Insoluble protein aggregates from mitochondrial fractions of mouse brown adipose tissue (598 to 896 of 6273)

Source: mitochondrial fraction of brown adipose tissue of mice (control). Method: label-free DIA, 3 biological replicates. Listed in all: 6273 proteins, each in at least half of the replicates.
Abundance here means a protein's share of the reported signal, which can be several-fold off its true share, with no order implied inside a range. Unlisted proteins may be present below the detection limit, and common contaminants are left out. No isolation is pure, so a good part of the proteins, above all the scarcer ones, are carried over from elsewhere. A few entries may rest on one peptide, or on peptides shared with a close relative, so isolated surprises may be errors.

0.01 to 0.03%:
- Aacs	annotated in: cytoplasm and cytosol
- Abcb10	annotated in: mitochondrion
- Acadsb	annotated in: mitochondrion
- Acot9	annotated in: mitochondrion
- Acp5	annotated in: lysosome
- Acsf3	annotated in: mitochondrion
- Acsl5	annotated in: mitochondrion and endoplasmic reticulum
- Acss1	annotated in: mitochondrion
- Acss3	annotated in: mitochondrion
- Actg1	annotated in: cytoplasm and cytoskeleton
- Adck1	annotated in: mitochondrion
- Add1	annotated in: cytoplasm and cytoskeleton
- Afg3l1	annotated in: mitochondrion
- Agpat1
- Agpat3	annotated in: endoplasmic reticulum and nucleus
- Ak2	annotated in: mitochondrion
- Aldh3a2	annotated in: membrane and microsome membrane
- Aloxe3	annotated in: cytoplasm
- Ap2b1	annotated in: cell membrane and membrane
- Ap2m1	annotated in: cell membrane and membrane
- Apoa4	annotated in: secreted
- Aqp7	annotated in: cell membrane and cytoplasmic vesicle membrane
- Arcn1	annotated in: cytoplasm and Golgi
- Arhgap1	annotated in: cytoplasm
- Arpc3	annotated in: cytoplasm and cytoskeleton
- Art3	annotated in: cell membrane
- Asph	annotated in: endoplasmic reticulum and sarcoplasmic reticulum membrane
- Atad1	annotated in: mitochondrion and peroxisome
- Atp2a3	annotated in: endoplasmic reticulum and sarcoplasmic reticulum membrane
- Auh	annotated in: mitochondrion
- B2m	annotated in: secreted
- Banf1	annotated in: nucleus and chromosome
- Bcat2	annotated in: mitochondrion
- Bgn	annotated in: secreted and extracellular space
- Cav2	annotated in: nucleus and cytoplasm
- Ccdc47	annotated in: endoplasmic reticulum and rough endoplasmic reticulum membrane
- Ccdc51	annotated in: mitochondrion
- Ccdc69	annotated in: cytoplasm and cytoskeleton
- Ccdc90b	annotated in: mitochondrion
- Cct3	annotated in: cytoplasm
- Cd81	annotated in: cell membrane and basolateral cell membrane
- Chmp3	annotated in: cytoplasm and cytosol
- Chmp4b	annotated in: cytoplasm and cytosol
- Cisd3	annotated in: mitochondrion
- Ckm	annotated in: cytoplasm
- Ckmt2	annotated in: mitochondrion
- Cmc1	annotated in: mitochondrion
- Coasy	annotated in: cytoplasm and mitochondrion
- Col6a1	annotated in: secreted and extracellular space
- Col6a3
- Comt	annotated in: cytoplasm and cell membrane
- Copa	annotated in: cytoplasm and Golgi
- Coq10a
- Cox7a2l
- Cpne1	annotated in: nucleus and cytoplasm
- Cpne8
- Ctnnd1	annotated in: cell junction and adherens junction
- Ctsf	annotated in: lysosome
- Cyb5r3	annotated in: endoplasmic reticulum and mitochondrion
- Dab2	annotated in: cytoplasmic vesicle and clathrin-coated vesicle membrane
- Dad1	annotated in: endoplasmic reticulum
- Dbi	annotated in: endoplasmic reticulum and Golgi
- Dctn2	annotated in: cytoplasm and cytoskeleton
- Ddx1	annotated in: nucleus and cytoplasm
- Decr2	annotated in: peroxisome
- Derl1	annotated in: endoplasmic reticulum
- Dhrs4	annotated in: peroxisome
- Dmac1	annotated in: mitochondrion
- Dnaja1	annotated in: membrane and cytoplasm
- Dynll1	annotated in: cytoplasm and cytoskeleton
- Dynlrb1	annotated in: cytoplasm and cytoskeleton
- Dysf
- Ehhadh	annotated in: peroxisome
- Eif3a	annotated in: cytoplasm and cytoskeleton
- Eif3c	annotated in: cytoplasm
- Eif4a2
- Eif4g1	annotated in: cytoplasm and nucleus
- Eif5	annotated in: cytoplasm
- Eif5b	annotated in: cytoplasm
- Eif6	annotated in: cytoplasm and nucleus
- Emc1	annotated in: endoplasmic reticulum
- Emc2	annotated in: endoplasmic reticulum
- Emc6	annotated in: endoplasmic reticulum
- Ergic1	annotated in: endoplasmic reticulum and Golgi
- Erp29	annotated in: endoplasmic reticulum and melanosome
- Etf1	annotated in: cytoplasm
- Etfrf1	annotated in: mitochondrion
- Fahd2a	annotated in: mitochondrion
- Fam210a	annotated in: membrane and mitochondrion
- Fam98a
- Farsb	annotated in: cytoplasm
- Fech	annotated in: mitochondrion
- Fgb	annotated in: secreted
- Flnb	annotated in: cytoplasm and cell cortex
- Flot1	annotated in: cell membrane and endosome
- Flot2	annotated in: cell membrane and membrane
- Fn1
- Fxyd1	annotated in: cell membrane and sarcolemma
- Gadd45gip1	annotated in: mitochondrion and nucleus
- Ganab	annotated in: endoplasmic reticulum and Golgi
- Gba1	annotated in: lysosome
- Gfm1	annotated in: mitochondrion
- Glrx5	annotated in: mitochondrion
- Gm20498
- Gnao1	annotated in: cell membrane and membrane
- Golga2	annotated in: Golgi and endoplasmic reticulum
- Got2	annotated in: mitochondrion and cell membrane
- Gpd1l	annotated in: cytoplasm
- Gstk1	annotated in: mitochondrion
- Gvin1	annotated in: cytoplasm and cytosol
- H2-D1	annotated in: membrane
- Hacd2	annotated in: endoplasmic reticulum
- Hax1	annotated in: mitochondrion and endoplasmic reticulum
- Higd1a	annotated in: mitochondrion
- Hint2	annotated in: mitochondrion
- Hk1	annotated in: mitochondrion and cytoplasm
- Hspa1a	annotated in: cytoplasm and nucleus
- Hspg2
- Hyou1	annotated in: endoplasmic reticulum
- Ilk	annotated in: cell junction and focal adhesion
- Iqgap1	annotated in: cell membrane and nucleus
- Ivd	annotated in: mitochondrion
- Kctd12	annotated in: presynaptic cell membrane and postsynaptic cell membrane
- Kyat3
- Lamb1	annotated in: secreted and extracellular space
- Lamc1
- Lamtor3	annotated in: late endosome membrane
- Lap3	annotated in: cytoplasm
- Lgals12	annotated in: nucleus
- Lman2	annotated in: Golgi
- Lpl	annotated in: cell membrane and secreted
- Lrp1	annotated in: cell membrane and membrane
- Lrrc57	annotated in: membrane
- Lsm2	annotated in: nucleus
- Lsm5	annotated in: nucleus
- Lypla1	annotated in: cytoplasm and cell membrane
- Macrod1	annotated in: nucleus
- Marchf5	annotated in: mitochondrion and endoplasmic reticulum
- Mbp	annotated in: myelin membrane and cytoplasm
- Mcam	annotated in: membrane
- Me1	annotated in: cytoplasm
- Mff	annotated in: mitochondrion and peroxisome
- Mgst3	annotated in: mitochondrion
- Mios	annotated in: lysosome
- Mlec	annotated in: endoplasmic reticulum
- Mme	annotated in: cell membrane
- Mrpl13	annotated in: mitochondrion
- Mrpl14	annotated in: mitochondrion
- Mrpl19	annotated in: mitochondrion
- Mrpl22	annotated in: mitochondrion
- Mrpl24	annotated in: mitochondrion
- Mrpl27	annotated in: mitochondrion
- Mrpl38	annotated in: mitochondrion
- Mrpl43
- Mrpl44	annotated in: mitochondrion
- Mrpl48
- Mrpl53	annotated in: mitochondrion
- Mrps14	annotated in: mitochondrion
- Mrps15	annotated in: mitochondrion
- Mrps18a	annotated in: mitochondrion
- Mrps18b	annotated in: mitochondrion
- Mrps2	annotated in: mitochondrion
- Mrps22	annotated in: mitochondrion
- Mrps26	annotated in: mitochondrion
- Mrps6	annotated in: mitochondrion
- Mrps7	annotated in: mitochondrion
- Mtarc1	annotated in: mitochondrion and membrane
- Mtdh	annotated in: endoplasmic reticulum and nucleus
- Mtif2	annotated in: mitochondrion
- Mtpap	annotated in: cytoplasm and mitochondrion
- Myh4	annotated in: cytoplasm and myofibril
- Myl1
- Naca	annotated in: cytoplasm and nucleus
- Napg	annotated in: membrane and Golgi
- Ncl	annotated in: nucleus and nucleolus
- Ndufaf1	annotated in: mitochondrion
- Ndufaf3	annotated in: nucleus and mitochondrion
- Ndufaf4	annotated in: mitochondrion and membrane
- Negr1	annotated in: cell membrane
- Nlrx1	annotated in: mitochondrion
- Nomo1	annotated in: endoplasmic reticulum
- Npc1	annotated in: late endosome membrane and lysosome
- Nras	annotated in: cell membrane and Golgi
- Nsdhl	annotated in: endoplasmic reticulum and lipid droplet
- Nxf2
- Nxpe5
- Opa3	annotated in: mitochondrion
- Osbpl11	annotated in: late endosome membrane and Golgi
- Osbpl9	annotated in: late endosome membrane and Golgi
- Ostc	annotated in: endoplasmic reticulum and membrane
- Pcyox1	annotated in: lysosome
- Pde3b	annotated in: membrane
- Pfkl	annotated in: cytoplasm
- Pgd	annotated in: cytoplasm
- Pgk1	annotated in: cytoplasm and cytosol
- Phyhip
- Pkn1	annotated in: cytoplasm and nucleus
- Plcb3	annotated in: cytoplasm and membrane
- Plg	annotated in: secreted
- Pmpcb	annotated in: mitochondrion
- Pnkd
- Poldip2	annotated in: mitochondrion and nucleus
- Ppa2	annotated in: mitochondrion
- Ppif	annotated in: mitochondrion
- Ppp1cb	annotated in: cytoplasm and nucleus
- Ppp2r1b
- Ppp2r5a	annotated in: cytoplasm and nucleus
- Preb	annotated in: endoplasmic reticulum and nucleus
- Prkar2a
- Prkcsh	annotated in: endoplasmic reticulum
- Prodh	annotated in: mitochondrion
- Q8CDN1 (Uncharacterized protein C3orf20 homolog)	annotated in: membrane
- Q8VE95 (UPF0598 protein C8orf82 homolog)
- Q91V76 (Ester hydrolase C11orf54 homolog)	annotated in: nucleus and cytoplasm
- R3hcc1l
- Rab1b	annotated in: cytoplasm and membrane
- Rab21	annotated in: endoplasmic reticulum and Golgi
- Rabl6	annotated in: nucleus and cytoplasm
- Rack1	annotated in: cell membrane and cytoplasm
- Rbm39	annotated in: nucleus
- Rdh12
- Rock1	annotated in: cytoplasm and cytoskeleton
- Rpl10a
- Rpl15	annotated in: cytoplasm
- Rpl17	annotated in: cytoplasm
- Rpl18	annotated in: cytoplasm and cytosol
- Rpl21	annotated in: cytoplasm and cytosol
- Rpl28	annotated in: cytoplasm
- Rpl36a	annotated in: cytoplasm
- Rpl38	annotated in: cytoplasm
- Rpl8	annotated in: cytoplasm
- Rpl9	annotated in: cytoplasm
- Rpn2	annotated in: endoplasmic reticulum
- Rps12	annotated in: nucleus and nucleolus
- Rps15a	annotated in: cytoplasm and nucleus
- Rps24	annotated in: cytoplasm and nucleus
- Rps27	annotated in: cytoplasm and nucleus
- Rraga	annotated in: cytoplasm and nucleus
- Rras	annotated in: cell membrane
- Rrbp1	annotated in: endoplasmic reticulum
- RTRAF	annotated in: nucleus and cytoplasm
- S100a10
- Scp2	annotated in: cytoplasm and peroxisome
- Sec22b	annotated in: endoplasmic reticulum and Golgi
- Sele	annotated in: cell membrane
- Septin2	annotated in: cytoplasm and cytoskeleton
- Serpina3k
- Sf3b2	annotated in: nucleus
- Slc25a12	annotated in: mitochondrion
- Slc25a42	annotated in: mitochondrion
- Slc36a2	annotated in: cell membrane and endoplasmic reticulum
- Slc3a2	annotated in: apical cell membrane and cell membrane
- Slirp	annotated in: mitochondrion and nucleus
- Smurf1	annotated in: cytoplasm and cell membrane
- Snd1	annotated in: cytoplasm and nucleus
- Sntb2	annotated in: membrane and cytoplasmic vesicle
- Snx1
- Snx9	annotated in: cytoplasmic vesicle membrane and cell membrane
- Sorbs1	annotated in: cell junction and adherens junction
- Srprb	annotated in: endoplasmic reticulum
- Ssbp1
- Ssr4	annotated in: endoplasmic reticulum
- Steap4	annotated in: cell membrane and Golgi
- Stx12	annotated in: endosome membrane and Golgi
- Stx8	annotated in: membrane
- Surf1	annotated in: mitochondrion
- Syde2
- Tdrkh	annotated in: cytoplasm and mitochondrion
- Tefm	annotated in: mitochondrion
- Timm13	annotated in: mitochondrion
- Timm21	annotated in: mitochondrion
- Timm22	annotated in: mitochondrion
- Timm8a1	annotated in: mitochondrion
- Tln2
- Tmco1	annotated in: endoplasmic reticulum and Golgi
- Tmed9	annotated in: endoplasmic reticulum and Golgi
- Tmem186	annotated in: mitochondrion
- Tmem205	annotated in: membrane
- Tmem256	annotated in: membrane
- Tmem65	annotated in: cell membrane and mitochondrion
- Tmod3	annotated in: cytoplasm and cytoskeleton
- Trim23	annotated in: cytoplasm and endomembrane system
- Tubb2a	annotated in: cytoplasm and cytoskeleton
- Tubb5	annotated in: cytoplasm and cytoskeleton
- Txn	annotated in: nucleus and cytoplasm
- Txndc5	annotated in: endoplasmic reticulum
- Ube2n	annotated in: nucleus and cytoplasm
- Uqcc1	annotated in: mitochondrion and cytoplasmic vesicle
- Utrn
- Vat1	annotated in: cytoplasm and mitochondrion
- Vcl	annotated in: cell membrane and cell junction
- Vps35	annotated in: cytoplasm and membrane
- Vps4b	annotated in: late endosome membrane
- Vti1b
- Wdr91	annotated in: early endosome membrane and late endosome membrane
- Yme1l1	annotated in: mitochondrion
- Ywhab	annotated in: cytoplasm and melanosome
- Ywhaq	annotated in: cytoplasm
- Ywhaz	annotated in: cytoplasm and melanosome